## Danio rerio zgc:172051 Zgc:172051

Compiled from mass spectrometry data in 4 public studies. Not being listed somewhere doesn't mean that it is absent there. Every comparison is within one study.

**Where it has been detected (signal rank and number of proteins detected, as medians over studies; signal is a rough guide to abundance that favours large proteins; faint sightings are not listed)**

  atrium; #2200 of 5300 (1 study)
  sperm; #2100 of 4700 (1 study)
  larva; #3000 of 6000 (1 study)
  ventricle; #3200 of 5000 (1 study)
  larval trunk; #4600 of 6800 (1 study)

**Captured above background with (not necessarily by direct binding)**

  AHA-labeled (4 mM, 48 h) vs unlabeled control, in BONCAT (DBCO-agarose click) pull-downs from whole zebrafish larvae: 30× (n=3)
  AHA-labeled (12 h, day) vs unlabeled control, in BONCAT (DBCO-agarose click) pull-downs from whole zebrafish larvae: quantified only in AHA day (n=3)